**Phosphorylation sites in alpelisib (BYL719)-resistant versus parental T47D human breast cancer cells**

T47D is an oestrogen-receptor-positive human breast cancer cell line that carries an activating PIK3CA mutation. Alpelisib (BYL719) selectively inhibits the p110α catalytic subunit of PI3K. Resistant pools were derived by exposing parental cells to rising BYL719 concentrations over two months and were then kept in 1 µM of the drug. Phosphopeptides from whole-cell lysates were enriched on titanium dioxide and quantified without labels. The study found that resistance was unexpectedly driven by selection for high levels of the cyclin-dependent kinase inhibitor p21, usually regarded as a brake on proliferation. High p21 favoured repair of BYL719-induced DNA damage and escape from drug-induced senescence.

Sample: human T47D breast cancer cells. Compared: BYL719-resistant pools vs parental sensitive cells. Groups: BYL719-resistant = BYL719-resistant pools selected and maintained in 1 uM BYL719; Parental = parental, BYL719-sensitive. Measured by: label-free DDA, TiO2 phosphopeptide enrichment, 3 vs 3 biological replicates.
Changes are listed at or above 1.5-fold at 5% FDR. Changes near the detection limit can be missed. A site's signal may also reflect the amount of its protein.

Of 4138 phosphorylation sites compared, 10 were higher and 7 lower in “BYL719-resistant” than in “Parental”.

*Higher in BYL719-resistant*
RBL1 S749 and/or S762 (Retinoblastoma-like protein 1) [P28749]: 8.4×; PC326 T327 (DDB1- and CUL4-associated factor 6) [Q9P0U0]: 4.1×; U2SURP S485 (U2 snRNP-associated SURP motif-containing protein) [O15042]: 4×; MAPT T522 (Microtubule-associated protein) [P10636]: 3.7×; MAPT S713 (Microtubule-associated protein) [P10636]: 3.5×; PC326 S330 (DDB1- and CUL4-associated factor 6) [Q9P0U0]: 3.3×; MAPT S717 (Microtubule-associated protein) [P10636]: 3.1×; C1orf226 S222 (Uncharacterized protein C1orf226) [A1L170]: 3.1×; C1orf226 S223 (Uncharacterized protein C1orf226) [A1L170]: 3×; LARP1 S517 (La-related protein 1) [Q6PKG0]: 2.9×.

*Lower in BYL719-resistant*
GOLGA4 S41 (Golgin subfamily A member 4) [Q13439]: 15×; KLC1 S524 (Kinesin light chain 1) [Q07866]: 7.8×; FARP1 S336 and/or S340 (FERM, RhoGEF and pleckstrin domain-containing protein 1) [Q9Y4F1]: 4.4×; DKFZp781O2021 S252 (Catenin delta-1) [Q68DU0]: 4.4×; FAM21A S451 (WASH complex subunit FAM21A) [F8W7U3]: 3.5×; KIAA2010 S728 (Serine/threonine-protein phosphatase 4 regulatory subunit 3A) [A0A024R6M2]: 3.4×; AHNAK S5739 (Neuroblast differentiation-associated protein AHNAK) [Q09666]: 3.2×.

The largest increase is at sites on the pocket protein RBL1 (p107), whose phosphorylation by cyclin-dependent kinases releases its brake on the cell cycle, alongside several sites on the microtubule-associated protein tau (MAPT). The resistant cells were growing in BYL719 while the parental cells were not, so the differences combine acquired resistance with the ongoing drug exposure. Changes in site intensity can also reflect changes in the amount of the parent protein rather than in its phosphorylation state.